# Oryctolagus cuniculus H1-4, Histone H1.4

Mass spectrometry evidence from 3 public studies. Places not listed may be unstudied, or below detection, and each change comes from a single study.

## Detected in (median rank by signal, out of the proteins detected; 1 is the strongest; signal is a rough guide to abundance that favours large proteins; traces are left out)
• liver (Oryctolagus cuniculus with Rabbit haemorrhagic disease virus) — no. 11 of 1200 (1 study)
• liver — no. 11 of 1100 (1 study)
• heart left ventricle — no. 240 of 4300 (1 study)
• adipose-derived mesenchymal stem cells — no. 600 of 1800 (1 study)